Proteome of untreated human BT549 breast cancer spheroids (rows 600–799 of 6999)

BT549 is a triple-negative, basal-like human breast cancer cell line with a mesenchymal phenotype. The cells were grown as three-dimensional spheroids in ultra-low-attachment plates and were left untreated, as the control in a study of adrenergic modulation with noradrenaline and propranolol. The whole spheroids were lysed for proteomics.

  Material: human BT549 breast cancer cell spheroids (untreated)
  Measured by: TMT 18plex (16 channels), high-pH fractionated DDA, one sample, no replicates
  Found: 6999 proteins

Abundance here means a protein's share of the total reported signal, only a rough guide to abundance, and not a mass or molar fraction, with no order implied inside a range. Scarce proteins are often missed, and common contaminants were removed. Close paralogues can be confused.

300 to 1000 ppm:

  ACAT1
  AHSA1
  AK2
  AKR1A1
  ANP32A
  AP2B1
  ATP5F1B
  ATP5F1C
  BAZ1B
  CALD1
  CBR1
  CDK1
  CHMP4B
  CNN3
  COPB1
  CRAT
  CS
  CUL2
  CYFIP1
  DARS2
  DDX23
  DDX5
  DEK
  DNAJC13
  DNAJC3
  DNAJC7
  DST
  EIF3B
  EIF4G3
  EIF5B
  ELOB
  (Bos taurus) similar to Complement C4-A precursor (ENSEMBL:ENSBTAP00000007350)
  EPB41L2
  ERP29
  ESYT2
  FABP5
  FAM50A
  FBN1
  FKBP9
  GMDS
  GRHPR
  GSS
  H2BC13
  HM13
  HNRNPD
  IARS2
  IDH2
  IGF2BP3
  ITGAV
  JAK1
  KHDRBS1
  KLC1
  LAMB1
  LTA4H
  MAGOH
  MAPRE1
  MIA3
  MT-CO2
  MTA2
  MYBBP1A
  NCAM1
  NIBAN1
  NIPSNAP3A
  NOP56
  NSFL1C
  NSUN2
  NUCB1
  OAS2
  OGA
  OLA1
  OSBP
  PA2G4
  PAK2
  PBXIP1
  PDHA1
  PGM3
  PML
  PPP1R12A
  PPP2R2A
  PRMT5
  PRPF40A
  PSMA1
  PSMA4
  PSMD11
  PSMD13
  RAB6A
  RHOA
  RPL19
  RPL26
  RPL28
  RPL30
  RPS28
  RPS8
  SACM1L
  SAFB2
  SCP2
  SEPTIN7
  SEPTIN9
  SERPINE2
  SF3A1
  SLC25A13
  SNRPA
  SRP68
  SRRM2
  SRSF10
  SRSF2
  SRSF3
  TBCD
  TFAM
  TMED2
  TNKS1BP1
  TRIM25
  TRNT1
  UQCRB
  USO1
  USP5
  USP7
  USP9X
  VAPA
  VAPB
  YBX1

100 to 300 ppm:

  ACAA2
  ACAD9
  ACOT9
  AHNAK2
  AKR1B1
  ALDH3A2
  ANXA7
  ARPC1B
  ATP5MJ
  ATP5PO
  BUB3
  CAPG
  CAPN1
  CAPZB
  CBX3
  CDC42
  CEP170
  CLUH
  COL5A1
  COX4I1
  CSDE1
  CTPS1
  DIDO1
  ECE1
  ECHS1
  EEF1B2
  EEF1D
  EIF4G2
  FLOT1
  GBA1
  GLUD1
  GNAI2
  GOLGA4
  GSTP1
  H1-3
  HDGFL2
  HNRNPH1
  HNRNPUL1
  IFIT1
  KPNA6
  LNPEP
  LUC7L2
  MAGED2
  MARS1
  MAT2A
  MSH2
  MYDGF
  NAPA
  NCKAP1
  NUP205
  PDS5A
  PHGDH
  PICALM
  PNN
  PRPS1
  PSMD3
  RAB11B
  RABEP1
  RBM12
  RBM14
  RBM3
  RECQL
  RNF20
  RPS24
  RRM1
  S100A10
  SMCHD1
  SNX2
  SOD1
  SRP72
  TGFBI
  THOC2
  TMA7
  TPM3
  TRMT10C
  UBA6
  UBAP2L
  UGP2
  WASHC5